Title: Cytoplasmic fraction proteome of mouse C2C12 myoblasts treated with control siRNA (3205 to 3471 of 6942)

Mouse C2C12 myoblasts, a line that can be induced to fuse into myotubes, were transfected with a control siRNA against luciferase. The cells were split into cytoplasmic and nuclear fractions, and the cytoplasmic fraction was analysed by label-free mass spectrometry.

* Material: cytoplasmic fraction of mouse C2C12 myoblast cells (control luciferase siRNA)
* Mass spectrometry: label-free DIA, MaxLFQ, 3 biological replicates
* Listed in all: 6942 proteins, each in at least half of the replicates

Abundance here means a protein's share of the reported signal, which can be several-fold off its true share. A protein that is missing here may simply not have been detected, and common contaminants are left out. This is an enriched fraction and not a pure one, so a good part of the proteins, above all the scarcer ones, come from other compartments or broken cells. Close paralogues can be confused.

Gene name	Name	Share (ppm)	Annotated in
Mrrf	Ribosome-recycling factor, mitochondrial	38	mitochondrion
Armc10	Armadillo repeat-containing protein 10	38	endoplasmic reticulum and mitochondrion
5730455P16Rik	RIKEN cDNA 5730455P16 gene	37	
Ubac2	Ubiquitin-associated domain-containing protein 2	37	endoplasmic reticulum
Ripor1	Rho family-interacting cell polarization regulator 1	37	cytoplasm and Golgi
Pkp2	Plakophilin-2	37	nucleus and cell junction
Srrm2	Serine/arginine repetitive matrix protein 2	37	nucleus
Wdr35	WD repeat-containing protein 35	37	cytoplasm and cytoskeleton
Tamm41	Phosphatidate cytidylyltransferase, mitochondrial	37	mitochondrion
Lamtor1	Ragulator complex protein LAMTOR1	37	lysosome and late endosome membrane
Chmp2b	Charged multivesicular body protein 2b	37	cytoplasm and cytosol
Armc1	Armadillo repeat-containing protein 1	37	cytoplasm and mitochondrion
Noa1	Nitric oxide-associated protein 1	37	mitochondrion
Ndufb9	NADH dehydrogenase [ubiquinone] 1 beta subcomplex subunit 9	37	mitochondrion
Hyi	Putative hydroxypyruvate isomerase	37	
Scamp4	Secretory carrier-associated membrane protein 4	37	membrane
Crot	Peroxisomal carnitine O-octanoyltransferase	37	peroxisome
Kti12	Protein KTI12 homolog	37	
Il1rn	Interleukin-1 receptor antagonist protein	37	secreted and cytoplasm
Osbpl2	Oxysterol-binding protein-related protein 2	37	cytoplasm and cytosol
Coq6	Ubiquinone biosynthesis monooxygenase COQ6, mitochondrial	37	mitochondrion and Golgi
Cog3	Conserved oligomeric Golgi complex subunit 3	37	Golgi
Tefm	Transcription elongation factor, mitochondrial	37	mitochondrion
Smad5	Mothers against decapentaplegic homolog 5	37	cytoplasm and nucleus
Npepl1	Probable aminopeptidase NPEPL1	37	
Drap1	Dr1-associated corepressor	37	nucleus
Pcm1	Pericentriolar material 1 protein	37	cytoplasm and cytoskeleton
Phf5a	PHD finger-like domain-containing protein 5A	37	nucleus
Ankzf1	tRNA endonuclease ANKZF1	37	cytoplasm
Mex3d	RNA-binding protein MEX3D	37	cytoplasm and nucleus
Lin7c	Protein lin-7 homolog C	37	cell membrane and basolateral cell membrane
Cog1	Conserved oligomeric Golgi complex subunit 1	37	Golgi
Smad4	Mothers against decapentaplegic homolog 4	37	cytoplasm and nucleus
Dimt1	Dimethyladenosine transferase	37	nucleus and nucleoplasm
Cdkal1	Threonylcarbamoyladenosine tRNA methylthiotransferase	37	endoplasmic reticulum
Rcn3	Reticulocalbin-3	37	endoplasmic reticulum
Bop1	Ribosome biogenesis protein BOP1	37	nucleus and nucleolus
Dnaja3	DnaJ homolog subfamily A member 3, mitochondrial	37	mitochondrion and cytoplasm
Dnaaf10	Dynein axonemal assembly factor 10	37	dynein axonemal particle
Jagn1	Protein jagunal homolog 1	37	endoplasmic reticulum
Parn	Poly(A)-specific ribonuclease PARN	37	nucleus and cytoplasm
Ndufb10	NADH dehydrogenase [ubiquinone] 1 beta subcomplex subunit 10	37	mitochondrion
Srbd1	S1 RNA-binding domain-containing protein 1	37	
Ipo8	Importin-8	37	cytoplasm and nucleus
Ube2g1	Ubiquitin-conjugating enzyme E2 G1	37	
Ak6	Adenylate kinase isoenzyme 6	37	cytoplasm and nucleus
Ndc1	Nucleoporin NDC1	37	nucleus and nuclear pore complex
Dnajc24	DnaJ homolog subfamily C member 24	37	cytoplasm and cytoskeleton
Cds2	Phosphatidate cytidylyltransferase 2	37	endoplasmic reticulum
Mettl9	Protein-L-histidine N-pros-methyltransferase	37	endoplasmic reticulum and mitochondrion
Armc8	Armadillo repeat-containing protein 8	37	nucleus and cytoplasm
Maged2	MAGE family member D2	37	
Srp19	Signal recognition particle 19 kDa protein	37	cytoplasm and nucleus
Mepce	7SK snRNA methylphosphate capping enzyme	37	nucleus
Gopc	Golgi-associated PDZ and coiled-coil motif-containing protein	37	cytoplasm and Golgi
Esf1	ESF1 homolog	37	nucleus and nucleolus
Map6	Microtubule-associated protein 6	36	cytoplasm and cytoskeleton
Sel1l	Protein sel-1 homolog 1	36	endoplasmic reticulum
Fcgrt	IgG receptor FcRn large subunit p51	36	cell membrane and endosome membrane
Mtss1	Protein MTSS 1	36	cytoplasm and cytoskeleton
Cdkn2aip	CDKN2A-interacting protein	36	nucleus and nucleoplasm
Sh3bp4	SH3 domain-binding protein 4	36	membrane and clathrin-coated pit
Rbfox2	RNA binding protein fox-1 homolog 2	36	nucleus and cytoplasm
Mrtfa	Myocardin-related transcription factor A	36	cytoplasm and nucleus
Homer3	Homer protein homolog 3	36	cytoplasm and postsynaptic density
Nfs1	Cysteine desulfurase	36	mitochondrion
Tram1	Translocating chain-associated membrane protein 1	36	endoplasmic reticulum
Pmm1	Phosphomannomutase 1	36	cytoplasm
Dnase2	Deoxyribonuclease-2-alpha	36	lysosome
Agap3	Arf-GAP with GTPase, ANK repeat and PH domain-containing protein 3	36	cytoplasm
Acp6	Lysophosphatidic acid phosphatase type 6	36	mitochondrion
Tmed1	Transmembrane emp24 domain-containing protein 1	36	cell membrane and endoplasmic reticulum
Hsdl1	Inactive hydroxysteroid dehydrogenase-like protein 1	36	mitochondrion
Hmmr	Hyaluronan mediated motility receptor	36	cell surface and cytoplasm
Fbxl8	F-box/LRR-repeat protein 8	36	
Vps39	Vam6/Vps39-like protein	36	cytoplasm and lysosome
Wbp11	WW domain-binding protein 11	36	nucleus and cytoplasm
Tbk1	Serine/threonine-protein kinase TBK1	36	cytoplasm
Ubac1	Ubiquitin-associated domain-containing protein 1	36	cytoplasm
Pak1ip1	p21-activated protein kinase-interacting protein 1	36	nucleus and nucleolus
Retreg3	Reticulophagy regulator 3	36	endoplasmic reticulum
Nit1	Deaminated glutathione amidase	36	mitochondrion and cytoplasm
Commd1	COMM domain-containing protein 1	36	nucleus and cytoplasm
Cdc34	Ubiquitin-conjugating enzyme E2 R1	36	cytoplasm and nucleus
Naa30	N-alpha-acetyltransferase 30	36	cytoplasm and nucleus
Akap8	A-kinase anchor protein 8	36	nucleus and nucleolus
Mtmr9	Myotubularin-related protein 9	36	cytoplasm and cell projection
Mtmr4	Phosphatidylinositol-3,5-bisphosphate 3-phosphatase MTMR4	36	early endosome membrane and recycling endosome membrane
Gdap2	Ganglioside-induced differentiation-associated protein 2	36	
Xrcc1	DNA repair protein XRCC1	36	nucleus and chromosome
Bcar3	Breast cancer anti-estrogen resistance protein 3 homolog	36	cytoplasm and cell junction
Adrm1	Proteasomal ubiquitin receptor ADRM1	36	cytoplasm and nucleus
Rae1	mRNA export factor	36	cytoplasm and nucleus
Lrrc41	Leucine-rich repeat-containing protein 41	36	
Slc1a4	Neutral amino acid transporter A	36	membrane and melanosome
Hmgcl	Hydroxymethylglutaryl-CoA lyase, mitochondrial	36	mitochondrion and peroxisome
Mrps24	Small ribosomal subunit protein uS3m	36	mitochondrion
Atp6v1f	V-type proton ATPase subunit F	36	cytoplasmic vesicle and secretory vesicle
Mt2	Metallothionein-2	36	
Riok2	Serine/threonine-protein kinase RIO2	36	cytoplasm
Megf10	Multiple epidermal growth factor-like domains protein 10	36	cell membrane and cell projection
Stbd1	Starch-binding domain-containing protein 1	36	preautophagosomal structure membrane and endoplasmic reticulum
Hid1	Protein HID1	36	cytoplasm and Golgi
Pi4k2b	Phosphatidylinositol 4-kinase type 2-beta	36	cytoplasm and cytosol
Ggct	Gamma-glutamylcyclotransferase	35	
Chm	Rab proteins geranylgeranyltransferase component A 1	35	cytoplasm and cytosol
Cr1l	Complement component receptor 1-like protein	35	membrane
Snu13	NHP2-like protein 1	35	nucleus and nucleolus
Tpp1	Tripeptidyl-peptidase 1	35	lysosome and melanosome
Lpcat4	Lysophospholipid acyltransferase LPCAT4	35	endoplasmic reticulum
Brat1	Integrator complex assembly factor BRAT1	35	nucleus and cytoplasm
Rabl3	Rab-like protein 3	35	
Pdzrn3	E3 ubiquitin-protein ligase PDZRN3	35	synapse and cytoplasm
Gstm2	Glutathione S-transferase Mu 2	35	cytoplasm
Mtmr10	Myotubularin-related protein 10	35	
D2hgdh	D-2-hydroxyglutarate dehydrogenase, mitochondrial	35	mitochondrion
Kifap3	Kinesin-associated protein 3	35	
Taf15	TAF15 RNA polymerase II, TATA box binding protein (TBP)-associated factor	35	
Rprd1a	Regulation of nuclear pre-mRNA domain-containing protein 1A	35	nucleus
Ankrd46	Ankyrin repeat domain-containing protein 46	35	membrane
Ccnd1	G1/S-specific cyclin-D1	35	nucleus and cytoplasm
Erlin2	Erlin-2	35	endoplasmic reticulum
Ranbp2	E3 SUMO-protein ligase RanBP2	35	nucleus and nuclear pore complex
Pym1	Partner of Y14 and mago	35	cytoplasm and nucleus
Elp6	Elongator complex protein 6	35	cytoplasm and nucleus
Mettl3	N(6)-adenosine-methyltransferase catalytic subunit METTL3	35	nucleus and cytoplasm
Nup188	Nucleoporin NUP188	35	nucleus and nuclear pore complex
Wapl	Wings apart-like protein homolog	35	nucleus and chromosome
Brd2	Bromodomain-containing protein 2	35	nucleus and chromosome
Mtpap	Poly(A) RNA polymerase, mitochondrial	35	cytoplasm and mitochondrion
Mipep	Mitochondrial intermediate peptidase	35	mitochondrion
Fam20b	Glycosaminoglycan xylosylkinase	35	Golgi
Lats1	Serine/threonine-protein kinase LATS1	35	cytoplasm and cytoskeleton
Parp12	Protein mono-ADP-ribosyltransferase PARP12	35	nucleus and Golgi
Hikeshi	Protein Hikeshi	35	cytoplasm and cytosol
Mylk2	Myosin light chain kinase 2, skeletal/cardiac muscle	35	cytoplasm
Popdc1	Popeye domain-containing protein 1	35	lateral cell membrane and cell junction
Hdac2	Histone deacetylase 2	35	nucleus and cytoplasm
Hspbap1	HSPB1-associated protein 1	35	cytoplasm
Paox	Peroxisomal N(1)-acetyl-spermine/spermidine oxidase	35	peroxisome and cytoplasm
Arpc5	Actin-related protein 2/3 complex subunit 5	35	cytoplasm and cytoskeleton
Trappc2l	Trafficking protein particle complex subunit 2-like protein	35	cytoplasm and perinuclear region
Alg2	Alpha-1,3/1,6-mannosyltransferase ALG2	35	endoplasmic reticulum
Hdhd5	Haloacid dehalogenase-like hydrolase domain-containing 5	35	
Kif1a	Kinesin-like protein KIF1A	35	cytoplasm and cytoskeleton
Ppp1r13l	RelA-associated inhibitor	35	cytoplasm and nucleus
Chka	Choline kinase alpha	35	cytoplasm and cytosol
Ngly1	Peptide-N(4)-(N-acetyl-beta-glucosaminyl)asparagine amidase	35	cytoplasm
Gmeb2	Glucocorticoid modulatory element-binding protein 2	35	nucleus and cytoplasm
Ptma	Prothymosin alpha	35	nucleus
Ggh	Gamma-glutamyl hydrolase	35	secreted and extracellular space
Mapkapk2	MAP kinase-activated protein kinase 2	35	cytoplasm and nucleus
Ube2j1	Ubiquitin-conjugating enzyme E2 J1	35	endoplasmic reticulum
Isca2	Iron-sulfur cluster assembly 2 homolog, mitochondrial	35	mitochondrion
Fryl	FRY-like transcription coactivator	35	
Osbpl1a	Oxysterol-binding protein-related protein 1	35	late endosome
Pdk1	[Pyruvate dehydrogenase (acetyl-transferring)] kinase isozyme 1, mitochondrial	35	mitochondrion
Sqle	Squalene monooxygenase	34	microsome membrane and endoplasmic reticulum
Timp2	Metalloproteinase inhibitor 2	34	secreted
Prkd3	Serine/threonine-protein kinase D3	34	cytoplasm and membrane
Tti2	TELO2-interacting protein 2	34	
Ndufa6	NADH dehydrogenase [ubiquinone] 1 alpha subcomplex subunit 6	34	mitochondrion
Prkd2	Serine/threonine-protein kinase D2	34	cytoplasm and cell membrane
Cks1b	Cyclin-dependent kinases regulatory subunit 1	34	
Zfpl1	Zinc finger protein-like 1	34	Golgi
Wipi1	WD repeat domain phosphoinositide-interacting protein 1	34	Golgi and endosome
Pcdhgc3	Protocadherin gamma C3	34	
Reps1	RalBP1-associated Eps domain-containing protein 1	34	membrane and clathrin-coated pit
Ugcg	Ceramide glucosyltransferase	34	Golgi
Tdrd3	Tudor domain-containing protein 3	34	cytoplasm and nucleus
Arhgap10	Rho GTPase-activating protein 10	34	cytoplasm and perinuclear region
Ankmy2	Ankyrin repeat and MYND domain-containing protein 2	34	cell projection and cilium
Man2b1	Lysosomal alpha-mannosidase	34	lysosome
Slain2	SLAIN motif-containing protein 2	34	cytoplasm and cytoskeleton
Nf1	Neurofibromin	34	nucleus and nucleolus
Wdr81	WD repeat-containing protein 81	34	early endosome membrane and late endosome membrane
Snupn	Snurportin-1	34	nucleus and cytoplasm
Sh3bp1	SH3 domain-binding protein 1	34	cell projection and cell junction
Npc1	NPC intracellular cholesterol transporter 1	34	late endosome membrane and lysosome
Pdpk1	3-phosphoinositide-dependent protein kinase 1	34	cytoplasm and nucleus
Eif2ak2	Interferon-induced, double-stranded RNA-activated protein kinase	34	cytoplasm and nucleus
Ptpn21	Tyrosine-protein phosphatase non-receptor type 21	34	cytoplasm and cytoskeleton
Ca5b	Carbonic anhydrase 5B, mitochondrial	34	mitochondrion
Micall2	MICAL-like protein 2	34	cell membrane and cell junction
Edc3	Enhancer of mRNA-decapping protein 3	34	cytoplasm and p-body
Ehd3	EH domain-containing protein 3	34	recycling endosome membrane and cell membrane
Spast	Spastin	34	membrane and endoplasmic reticulum
Gripap1	GRIP1-associated protein 1	34	early endosome membrane and recycling endosome membrane
Fbxl18	F-box and leucine-rich repeat protein 18	34	
Kdm1a	Lysine-specific histone demethylase 1A	34	nucleus and chromosome
Qsox2	Sulfhydryl oxidase 2	34	membrane
Aldh4a1	Delta-1-pyrroline-5-carboxylate dehydrogenase, mitochondrial	34	mitochondrion
Ddias	DNA damage-induced apoptosis suppressor protein	34	cytoplasm and nucleus
Tacc2	Transforming acidic coiled-coil-containing protein 2	34	cytoplasm and nucleus
Wdr55	WD repeat-containing protein 55	34	nucleus and nucleolus
Ndufa5	NADH dehydrogenase [ubiquinone] 1 alpha subcomplex subunit 5	34	mitochondrion
Atp6ap2	Renin receptor	34	endoplasmic reticulum and lysosome
Slc33a1	Acetyl-coenzyme A transporter 1	34	endoplasmic reticulum
Ddx55	ATP-dependent RNA helicase DDX55	34	nucleus and nucleoplasm
Hsd17b11	Estradiol 17-beta-dehydrogenase 11	34	endoplasmic reticulum and lipid droplet
Nop16	Nucleolar protein 16	34	nucleus and nucleolus
Fuca1	Tissue alpha-L-fucosidase	34	lysosome
Slc16a3	Monocarboxylate transporter 4	34	cell membrane and basolateral cell membrane
Prkcd	Protein kinase C delta type	34	cytoplasm and perinuclear region
Chtf18	Chromosome transmission fidelity protein 18 homolog	34	nucleus
Tarbp2	RISC-loading complex subunit TARBP2	34	cytoplasm and perinuclear region
Emc4	ER membrane protein complex subunit 4	34	endoplasmic reticulum
Top2a	DNA topoisomerase 2-alpha	34	cytoplasm and nucleus
Coq5	2-methoxy-6-polyprenyl-1,4-benzoquinol methylase, mitochondrial	34	mitochondrion
Bnip2	BCL2/adenovirus E1B 19 kDa protein-interacting protein 2	34	cytoplasm and perinuclear region
Timp3	Metalloproteinase inhibitor 3	34	secreted and extracellular space
Slc4a1ap	Solute carrier family 4 (anion exchanger), member 1, adaptor protein	34	
Fnbp4	Formin-binding protein 4	34	
Pfkfb4	6-phosphofructo-2-kinase/fructose-2,6-bisphosphatase 4	34	
Vamp3	Vesicle-associated membrane protein 3	34	early endosome membrane and recycling endosome membrane
Adh7	All-trans-retinol dehydrogenase [NAD(+)] ADH7	34	cytoplasm
Plrg1	Pleiotropic regulator 1	34	nucleus
Nelfa	Negative elongation factor A	34	nucleus
Ccdc12	Coiled-coil domain-containing protein 12	34	
Slc7a6os	Probable RNA polymerase II nuclear localization protein SLC7A6OS	34	cytoplasm and nucleus
Nup107	Nuclear pore complex protein Nup107	34	nucleus and nuclear pore complex
Usp28	Ubiquitin carboxyl-terminal hydrolase 28	34	nucleus and nucleoplasm
Trappc8	Trafficking protein particle complex 8	34	
Aptx	Aprataxin	34	nucleus and nucleoplasm
Synj2bp	Synaptojanin-2-binding protein	34	mitochondrion and cytoplasm
Helb	DNA helicase B	33	nucleus and cytoplasm
Heatr6	HEAT repeat-containing protein 6	33	
Ints9	Integrator complex subunit 9	33	nucleus and cytoplasm
Rnf214	RING finger protein 214	33	
Gatb	Glutamyl-tRNA(Gln) amidotransferase subunit B, mitochondrial	33	mitochondrion
Ankhd1	Ankyrin repeat and KH domain-containing 1	33	
Ndufs6	NADH dehydrogenase [ubiquinone] iron-sulfur protein 6, mitochondrial	33	mitochondrion
Rfx1	MHC class II regulatory factor RFX1	33	nucleus
Plk1	Serine/threonine-protein kinase PLK1	33	nucleus and chromosome
Haus6	HAUS augmin-like complex, subunit 6	33	
Cox5a	Cytochrome c oxidase subunit 5A, mitochondrial	33	mitochondrion
Vps41	Vacuolar protein sorting-associated protein 41 homolog	33	endosome membrane and late endosome membrane
Maip1	m-AAA protease-interacting protein 1, mitochondrial	33	mitochondrion
Hgh1	Protein HGH1 homolog	33	
Synpo	Synaptopodin	33	cytoplasm and cytoskeleton
Gtf3c4	General transcription factor 3C polypeptide 4	33	nucleus
Nrf1	Nuclear respiratory factor 1	33	nucleus
Tom1l2	TOM1-like protein 2	33	
Uqcc1	Ubiquinol-cytochrome c reductase complex assembly factor 1	33	mitochondrion and cytoplasmic vesicle
Txnl4a	Thioredoxin-like protein 4A	33	nucleus
Cmas	N-acylneuraminate cytidylyltransferase	33	nucleus
Bnip3l	BCL2/adenovirus E1B 19 kDa protein-interacting protein 3-like	33	nucleus and endoplasmic reticulum
Trpc4ap	Short transient receptor potential channel 4-associated protein	33	cytoplasm and perinuclear region
Pald1	Paladin	33	cytoplasm and cytosol
Cmtr1	Cap-specific mRNA (nucleoside-2'-O-)-methyltransferase 1	33	nucleus
Hsd17b7	3-keto-steroid reductase/17-beta-hydroxysteroid dehydrogenase 7	33	endoplasmic reticulum
Nek9	Serine/threonine-protein kinase Nek9	33	cytoplasm and nucleus
Plpp1	Phospholipid phosphatase 1	33	cell membrane and apical cell membrane
Taok3	Serine/threonine-protein kinase TAO3	33	cytoplasm and cell membrane
Ttyh3	Protein tweety homolog 3	33	cell membrane
Ankrd52	Serine/threonine-protein phosphatase 6 regulatory ankyrin repeat subunit C	33	
Nup43	Nucleoporin Nup43	33	chromosome and centromere
Arhgap31	Rho GTPase-activating protein 31	33	cell projection and lamellipodium
Qtrt2	Queuine tRNA-ribosyltransferase accessory subunit 2	33	cytoplasm and mitochondrion
Ubp1	Upstream-binding protein 1	33	nucleus
Xab2	Pre-mRNA-splicing factor SYF1	33	nucleus
Git2	ARF GTPase-activating protein GIT2	33	
Tbck	TBC domain-containing protein kinase-like protein	33	cytoplasm and cytoskeleton
Syk	Tyrosine-protein kinase SYK	33	cell membrane and cytoplasm
Nudt9	ADP-ribose pyrophosphatase, mitochondrial	33	mitochondrion
Dnajc21	DnaJ homolog subfamily C member 21	33	cytoplasm and nucleus
Akr1b10	Aldo-keto reductase family 1, member B10 (aldose reductase)	33	